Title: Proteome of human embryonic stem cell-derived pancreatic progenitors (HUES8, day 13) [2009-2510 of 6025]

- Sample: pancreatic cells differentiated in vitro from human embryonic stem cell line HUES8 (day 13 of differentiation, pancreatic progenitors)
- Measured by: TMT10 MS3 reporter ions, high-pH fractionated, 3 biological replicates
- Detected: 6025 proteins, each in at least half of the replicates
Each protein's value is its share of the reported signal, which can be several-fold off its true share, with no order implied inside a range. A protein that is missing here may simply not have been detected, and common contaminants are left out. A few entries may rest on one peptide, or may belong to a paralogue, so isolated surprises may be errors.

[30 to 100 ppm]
- AAAS [Q9NRG9]
- AACS [Q86V21]
- AAMDC [Q9H7C9]
- AARS2 [Q5JTZ9]
- AARSD1 [Q9BTE6]
- ABCF3 [Q9NUQ8]
- ABI1 [Q8IZP0]
- ACSL3 [O95573]
- ACSS2 [Q9NR19]
- ACTR10 [Q9NZ32]
- ACYP1 [P07311]
- ADAM10 [O14672]
- ADI1 [Q9BV57]
- AGO1 [Q9UL18]
- AIDA [Q96BJ3]
- AIF1L [Q9BQI0]
- AK1 [P00568]
- AKAP17A [Q02040]
- AKAP8 [O43823]
- ALAD [P13716]
- ALDH5A1 [P51649]
- ALDOC [P09972]
- ANAPC7 [Q9UJX3]
- ANK3 [Q12955]
- ANKMY2 [Q8IV38]
- AP1M1 [Q9BXS5]
- APIP [Q96GX9]
- APP [P05067]
- AQR [O60306]
- ARAP1 [Q96P48]
- ARFGAP1 [Q8N6T3]
- ARFGAP3 [Q9NP61]
- ARFIP2 [P53365]
- ARG2 [P78540]
- ARHGEF7 [Q14155]
- ARID2 [Q68CP9]
- ARL2 [P36404]
- ARL6IP5 [O75915]
- ARRB1 [P49407]
- ASAP2 [O43150]
- ATP1B3 [P54709]
- ATP5F1
- ATP6V1C1 [P21283]
- ATP6V1D [Q9Y5K8]
- ATP6V1G1 [O75348]
- BAIAP2 [Q9UQB8]
- BAIAP2L1 [Q9UHR4]
- BCCIP [Q9P287]
- BCL7A [Q4VC05]
- BIN1 [O00499]
- BIRC6 [Q9NR09]
- BOD1L1 [Q8NFC6]
- BOP1 [Q14137]
- BRK1 [Q8WUW1]
- BTAF1 [O14981]
- BTF3L4 [Q96K17]
- C12orf57 [Q99622]
- C17orf85
- C1QBP [Q07021]
- C4orf27
- CAB39 [Q9Y376]
- CCDC22 [O60826]
- CCDC25 [Q86WR0]
- CCDC93 [Q567U6]
- CD151 [P48509]
- CD276 [Q5ZPR3]
- CD2BP2 [O95400]
- CD47 [Q08722]
- CDC16 [Q13042]
- CDC34 [P49427]
- CDH2 [P19022]
- CDK12 [Q9NYV4]
- CDK2 [P24941]
- CFDP1 [Q9UEE9]
- CGGBP1 [Q9UFW8]
- CGNL1 [Q0VF96]
- CHD1 [O14646]
- CHTOP [Q9Y3Y2]
- CIAO1 [O76071]
- CISD2 [Q8N5K1]
- CLN5 [O75503]
- CLNS1A [P54105]
- CLPX [O76031]
- CNOT3 [O75175]
- COG4 [Q9H9E3]
- COL2A1 [P02458]
- COPS7B [Q9H9Q2]
- COX17 [Q14061]
- CRELD2 [Q6UXH1]
- CSTF2 [P33240]
- CTDP1 [Q9Y5B0]
- CTH [P32929]
- CUL5 [Q93034]
- CWF19L1 [Q69YN2]
- CYP51A1 [Q16850]
- DAG1 [Q14118]
- DAP3 [P51398]
- DBR1 [Q9UK59]
- DBT [P11182]
- DCPS [Q96C86]
- DCTN6 [O00399]
- DDI2 [Q5TDH0]
- DDX20 [Q9UHI6]
- DDX27 [Q96GQ7]
- DDX3Y [O15523]
- DDX50 [Q9BQ39]
- DENR [O43583]
- DERA [Q9Y315]
- DFNA5
- DHCR24 [Q15392]
- DHFR [P00374]
- DHRS7 [Q9Y394]
- DHX29 [Q7Z478]
- DIS3L2 [Q8IYB7]
- DLG1 [Q12959]
- DLGAP4 [Q9Y2H0]
- DNAJB6 [O75190]
- DNAJC2 [Q99543]
- DNMT1 [P26358]
- DPCD [Q9BVM2]
- DPF2 [Q92785]
- DPM1 [O60762]
- DPP9 [Q86TI2]
- DRAP1 [Q14919]
- DSC2 [Q02487]
- DYNLT1 [P63172]
- EBNA1BP2 [Q99848]
- ECE1 [P42892]
- EDC3 [Q96F86]
- EFTUD1
- EHD4 [Q9H223]
- EHMT2 [Q96KQ7]
- ELAC2 [Q9BQ52]
- EMC2 [Q15006]
- EMD [P50402]
- ENOPH1 [Q9UHY7]
- ERGIC1 [Q969X5]
- ERLEC1 [Q96DZ1]
- ERLIN1 [O75477]
- ETHE1 [O95571]
- EXOC8 [Q8IYI6]
- EXOSC2 [Q13868]
- EXOSC5 [Q9NQT4]
- EXOSC6 [Q5RKV6]
- EXOSC8 [Q96B26]
- FAHD1 [Q6P587]
- FAHD2A [Q96GK7]
- FAM107B [Q9H098]
- FAM120A [Q9NZB2]
- FAM21A
- FHL3 [Q13643]
- FKBP15 [Q5T1M5]
- FN3K [Q9H479]
- FRG1 [Q14331]
- FTSJ3 [Q8IY81]
- GAK [O14976]
- GALC [P54803]
- GALNT1 [Q10472]
- GAPVD1 [Q14C86]
- GBAS
- GBE1 [Q04446]
- GCLC [P48506]
- GFM1 [Q96RP9]
- GGA2 [Q9UJY4]
- GGPS1 [O95749]
- GIPC1 [O14908]
- GLRX [P35754]
- GLYR1 [Q49A26]
- GMPPA [Q96IJ6]
- GMPR2 [Q9P2T1]
- GNAI3 [P08754]
- GOLGA3 [Q08378]
- GOLGA5 [Q8TBA6]
- GOLPH3 [Q9H4A6]
- GPR126
- GPT2 [Q8TD30]
- GRSF1 [Q12849]
- GSPT2 [Q8IYD1]
- GTF2A2 [P52657]
- GTF3C5 [Q9Y5Q8]
- GTPBP4 [Q9BZE4]
- GYS1 [P13807]
- H3F3B
- HACD3 [Q9P035]
- HCCS [P53701]
- HDHD1
- HDHD3 [Q9BSH5]
- HEATR1 [Q9H583]
- HECTD1 [Q9ULT8]
- HIF1AN [Q9NWT6]
- HINT2 [Q9BX68]
- HOOK3 [Q86VS8]
- HSBP1 [O75506]
- HSD17B11 [Q8NBQ5]
- HSD17B12 [Q53GQ0]
- HSPA14 [Q0VDF9]
- HSPA2 [P54652]
- HSPA4L [O95757]
- IGBP1 [P78318]
- IGFBP2 [P18065]
- IKBIP [Q70UQ0]
- IKBKAP
- ILVBL [A1L0T0]
- INPPL1 [O15357]
- IREB2 [P48200]
- ISOC1 [Q96CN7]
- ISY1 [Q9ULR0]
- ITPR3 [Q14573]
- IVNS1ABP [Q9Y6Y0]
- IWS1 [Q96ST2]
- KIF2C [Q99661]
- KIF5C [O60282]
- KIFC1 [Q9BW19]
- KLC4 [Q9NSK0]
- KPNA1 [P52294]
- LAMP2 [P13473]
- LAMTOR5 [O43504]
- LANCL1 [O43813]
- LBR [Q14739]
- LCP1 [P13796]
- LGALS1 [P09382]
- LGALSL [Q3ZCW2]
- LLGL2 [Q6P1M3]
- LPCAT1 [Q8NF37]
- LSM14B [Q9BX40]
- LZTFL1 [Q9NQ48]
- MAPK3 [P27361]
- MBD3 [O95983]
- METAP2 [P50579]
- METTL14 [Q9HCE5]
- METTL3 [Q86U44]
- MEX3A [A1L020]
- MFGE8 [Q08431]
- MKL2
- MLEC [Q14165]
- MMS19 [Q96T76]
- MORF4L1 [Q9UBU8]
- MPHOSPH10 [O00566]
- MRI1 [Q9BV20]
- MRPL13 [Q9BYD1]
- MRPL15 [Q9P015]
- MRPL37 [Q9BZE1]
- MRPL43 [Q8N983]
- MRPL44 [Q9H9J2]
- MRPS22 [P82650]
- MRPS31 [Q92665]
- MRPS35 [P82673]
- MRPS5 [P82675]
- MRPS7 [Q9Y2R9]
- MRPS9 [P82933]
- MSI1 [O43347]
- MT1X [P80297]
- MTHFD2 [P13995]
- MTHFS [P49914]
- MTOR [P42345]
- MTX2 [O75431]
- MYCBP [Q99417]
- MYL9 [P24844]
- NAGLU [P54802]
- NAPRT [Q6XQN6]
- NBAS [A2RRP1]
- NBN [O60934]
- NCAPH [Q15003]
- NDUFA12 [Q9UI09]
- NDUFA6 [P56556]
- NDUFA8 [P51970]
- NDUFA9 [Q16795]
- NDUFB10 [O96000]
- NDUFS8 [O00217]
- NECAP2 [Q9NVZ3]
- NEDD8 [Q15843]
- NELFE [P18615]
- NFKB1 [P19838]
- NFYB [P25208]
- NHP2 [Q9NX24]
- NIF3L1 [Q9GZT8]
- NIT1 [Q86X76]
- NMD3 [Q96D46]
- NME7 [Q9Y5B8]
- NOL11 [Q9H8H0]
- NT5DC2 [Q9H857]
- NTPCR [Q9BSD7]
- NUBP1 [P53384]
- NUDCD2 [Q8WVJ2]
- NUDT2 [P50583]
- NUFIP2 [Q7Z417]
- NUP35 [Q8NFH5]
- NUP37 [Q8NFH4]
- NUP85 [Q9BW27]
- NUPL1
- OARD1 [Q9Y530]
- OCIAD2 [Q56VL3]
- OS9 [Q13438]
- PACS1 [Q6VY07]
- PAPOLA [P51003]
- PARD3 [Q8TEW0]
- PARVA [Q9NVD7]
- PBXIP1 [Q96AQ6]
- PCCA [P05165]
- PCCB [P05166]
- PCID2 [Q5JVF3]
- PCYT1A [P49585]
- PDCD10 [Q9BUL8]
- PDCL3 [Q9H2J4]
- PDE12 [Q6L8Q7]
- PDE5A [O76074]
- PDE7A [Q13946]
- PDHX [O00330]
- PDXK [O00764]
- PEF1 [Q9UBV8]
- PELO [Q9BRX2]
- PES1 [O00541]
- PEX14 [O75381]
- PEX19 [P40855]
- PHF3 [Q92576]
- PHLDB1 [Q86UU1]
- PIH1D1 [Q9NWS0]
- PIK3C2A [O00443]
- PKN2 [Q16513]
- PKP3 [Q9Y446]
- PLA2G15 [Q8NCC3]
- PLCB3 [Q01970]
- PLEKHA5 [Q9HAU0]
- PLXNB2 [O15031]
- PNKP [Q96T60]
- POLDIP2 [Q9Y2S7]
- POLR1C [O15160]
- POLR2C [P19387]
- PPFIA1 [Q13136]
- PPFIBP1 [Q86W92]
- PPHLN1 [Q8NEY8]
- PPIC [P45877]
- PPIL3 [Q9H2H8]
- PPM1A [P35813]
- PPP1R10 [Q96QC0]
- PPP1R13L [Q8WUF5]
- PPP2R1B [P30154]
- PPP2R5E [Q16537]
- PPP4C [P60510]
- PPP4R1 [Q8TF05]
- PPP6R3 [Q5H9R7]
- PPWD1 [Q96BP3]
- PQBP1 [O60828]
- PRKCI [P41743]
- PTBP2 [Q9UKA9]
- PTGES2 [Q9H7Z7]
- PTPN1 [P18031]
- PTPN6 [P29350]
- PTRHD1 [Q6GMV3]
- PURA [Q00577]
- PWP1 [Q13610]
- PYCR1 [P32322]
- QRICH1 [Q2TAL8]
- RAB11FIP1 [Q6WKZ4]
- RAB25 [P57735]
- RABEP1 [Q15276]
- RAVER1 [Q8IY67]
- RBBP9 [O75884]
- RBM12B [Q8IXT5]
- RBM27 [Q9P2N5]
- RBMS1 [P29558]
- RBMS2 [Q15434]
- RBPMS [Q93062]
- RCOR1 [Q9UKL0]
- REEP5 [Q00765]
- REPS1 [Q96D71]
- REXO2 [Q9Y3B8]
- RFC5 [P40937]
- RHEB [Q15382]
- RHOC [P08134]
- RIC8A [Q9NPQ8]
- RNASEH2A [O75792]
- RNASEH2B [Q5TBB1]
- RNF2 [Q99496]
- RNF214 [Q8ND24]
- RPE [Q96AT9]
- RPL39P5 [Q59GN2]
- RPS29 [P62273]
- RRAS2 [P62070]
- RRM2 [P31350]
- RRP9 [O43818]
- RRS1 [Q15050]
- RTKN [Q9BST9]
- SACM1L [Q9NTJ5]
- SAP30BP [Q9UHR5]
- SARG [Q9BW04]
- SCAF11 [Q99590]
- SCAF4 [O95104]
- SCPEP1 [Q9HB40]
- SCYL1 [Q96KG9]
- SCYL2 [Q6P3W7]
- SDF2L1 [Q9HCN8]
- SELH
- SEPTIN10 [Q9P0V9]
- SEPTIN8 [Q92599]
- SH3BP1 [Q9Y3L3]
- SHMT1 [P34896]
- SKIV2L
- SLC25A11 [Q02978]
- SLC4A1AP [Q9BWU0]
- SLC4A4 [Q9Y6R1]
- SMAD2 [Q15796]
- SMARCAD1 [Q9H4L7]
- SMARCD2 [Q92925]
- SMN1 [Q16637]
- SNCA [P37840]
- SNRPD1 [P62314]
- SNX9 [Q9Y5X1]
- SORBS2 [O94875]
- SPECC1 [Q5M775]
- SPIN1 [Q9Y657]
- SPR [P35270]
- SRP19 [P09132]
- SRPK1 [Q96SB4]
- SRRM1 [Q8IYB3]
- SSR1 [P43307]
- STAG2 [Q8N3U4]
- STAMBP [O95630]
- STARD10 [Q9Y365]
- STAU2 [Q9NUL3]
- STK24 [Q9Y6E0]
- STRN3 [Q13033]
- STT3B [Q8TCJ2]
- STUB1 [Q9UNE7]
- STX3 [Q13277]
- STX5 [Q13190]
- STX7 [O15400]
- SURF6 [O75683]
- SYNJ2BP [P57105]
- TATDN1 [Q6P1N9]
- TAX1BP1 [Q86VP1]
- TAX1BP3 [O14907]
- TBC1D15 [Q8TC07]
- TBL2 [Q9Y4P3]
- TBL3 [Q12788]
- TCAF1 [Q9Y4C2]
- TEX10 [Q9NXF1]
- THOC1 [Q96FV9]
- THOC3 [Q96J01]
- THOC5 [Q13769]
- THOC7 [Q6I9Y2]
- TIAL1 [Q01085]
- TIGAR [Q9NQ88]
- TIMM50 [Q3ZCQ8]
- TIMM9 [Q9Y5J7]
- TM9SF4 [Q92544]
- TOLLIP [Q9H0E2]
- TOMM5 [Q8N4H5]
- TPX2 [Q9ULW0]
- TRAPPC3 [O43617]
- TRIM24 [O15164]
- TRIM25 [Q14258]
- TRIOBP [Q9H2D6]
- TRIP11 [Q15643]
- TRIP12 [Q14669]
- TRIP6 [Q15654]
- TRMT112 [Q9UI30]
- TRRAP [Q9Y4A5]
- TSR1 [Q2NL82]
- TTC38 [Q5R3I4]
- TWF1 [Q12792]
- TXNDC9 [O14530]
- UACA [Q9BZF9]
- UBA5 [Q9GZZ9]
- UBAP2 [Q5T6F2]
- UBE2E2 [Q96LR5]
- UBE2H [P62256]
- UBE4A [Q14139]
- UBL5 [Q9BZL1]
- UBXN4 [Q92575]
- UHRF1 [Q96T88]
- UNC119B [A6NIH7]
- UQCRH [P07919]
- UROD [P06132]
- USP48 [Q86UV5]
- USP8 [P40818]
- UTS2 [O95399]
- VAC14 [Q08AM6]
- VAMP3 [Q15836]
- VPS18 [Q9P253]
- VPS25 [Q9BRG1]
- VPS28 [Q9UK41]
- VPS33A [Q96AX1]
- VPS33B [Q9H267]
- VPS36 [Q86VN1]
- WAPAL
- WASF2 [Q9Y6W5]
- WASL [O00401]
- WDFY1 [Q8IWB7]
- WDR26 [Q9H7D7]
- WDR43 [Q15061]
- WDR48 [Q8TAF3]
- WDR6 [Q9NNW5]
- WDR77 [Q9BQA1]
- WNK1 [Q9H4A3]
- WTAP [Q15007]
- XAB2 [Q9HCS7]
- YARS2 [Q9Y2Z4]
- ZC3H11A [O75152]
- ZC3HAV1 [Q7Z2W4]
- ZMYM3 [Q14202]
- ZW10 [O43264]